rpl36, Large ribosomal subunit protein eL36 in Danio rerio [Q6Q415]

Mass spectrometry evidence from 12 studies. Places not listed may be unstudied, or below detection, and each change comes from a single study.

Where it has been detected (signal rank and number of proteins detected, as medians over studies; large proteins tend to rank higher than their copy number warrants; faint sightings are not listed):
larval trunk [rank 180 of 5700 (1 study)]
endothelial cells [rank 200 of 2000 (1 study)]
liver [rank 400 of 5200 (1 study)]
embryo [rank 460 of 5700 (2 studies, 100 to 810)]
larva [rank 520 of 3700 (2 studies, 480 to 570)]
PAC2 cells [rank 890 of 6400 (1 study)]
brain [rank 320 of 800 (1 study)]
ventricle [rank 1500 of 5000 (1 study)]
atrium [rank 1700 of 5300 (1 study)]
sperm [rank 2900 of 4700 (1 study)]

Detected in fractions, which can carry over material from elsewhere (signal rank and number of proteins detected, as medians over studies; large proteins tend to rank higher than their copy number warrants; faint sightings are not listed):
lens, cortex [rank 380 of 1600 (1 study)]

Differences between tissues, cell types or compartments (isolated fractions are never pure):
lens of adult wild-type AB zebrafish | lens nucleus vs lens cortex | 3.1-fold lower (n=3)